stmn1a – Stathmin, Danio rerio

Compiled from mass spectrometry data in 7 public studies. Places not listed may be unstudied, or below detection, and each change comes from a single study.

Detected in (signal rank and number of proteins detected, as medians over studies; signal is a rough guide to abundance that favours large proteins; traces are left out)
- endothelial cells	rank 110 of 2000 (1 study)
- embryo	rank 530 of 2700 (2 studies, 120 to 940)
- testis	rank 370 of 1100 (1 study)
- PAC2 cells	rank 1200 of 6400 (1 study)
- larval trunk	rank 1600 of 5700 (1 study)
- larva	rank 3000 of 6000 (1 study)

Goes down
- zebrafish PAC2 embryonic cell line cultured cells | day 14 (stationary phase) vs day 8 (exponential phase) | 1.8-fold (n=4)
- zebrafish PAC2 embryonic cell line cultured cells | day 28 (late stationary phase) vs day 4 (early exponential phase) | 4.4-fold (n=3)
- zebrafish PAC2 embryonic cell line cultured cells | day 18 (early stationary phase) vs day 7 (mid-exponential phase) | 3.8-fold (n=3)